# Ngdn – Neuroguidin, Rattus norvegicus [A0A8I6ALQ0]

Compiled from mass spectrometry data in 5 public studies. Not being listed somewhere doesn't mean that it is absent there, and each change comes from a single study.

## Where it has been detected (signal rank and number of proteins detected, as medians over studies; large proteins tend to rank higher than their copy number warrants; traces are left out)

NR8383 cells	no. 2400 of 6000 (1 study)
heart primordium	no. 2700 of 7200 (1 study)
R28 cells	no. 2100 of 4200 (1 study)
primitive heart tube	no. 3800 of 7100 (1 study)
INS-1E cells	no. 5200 of 10000 (1 study)

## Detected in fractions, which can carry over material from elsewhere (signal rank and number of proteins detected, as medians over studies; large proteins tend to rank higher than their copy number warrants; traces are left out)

INS-1E cells, nucleus	no. 1000 of 9300 (1 study)

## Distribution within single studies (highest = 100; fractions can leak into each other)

fractions of INS-1E cells: nucleus 100, whole 6, membranes 4, cytoplasm 1

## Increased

Tbx18 transduction vs GFP transduction, in neonatal rat ventricular myocytes in culture: 1.4x (n=5)

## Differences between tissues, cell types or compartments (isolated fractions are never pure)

cytoplasm vs total lysate, in Rattus norvegicus INS-1E cells: 7.4x lower (n=3)
membrane fraction vs total lysate, in Rattus norvegicus INS-1E cells: 1.5x lower (n=3)
nucleus vs total lysate, in Rattus norvegicus INS-1E cells: 16x higher (n=3)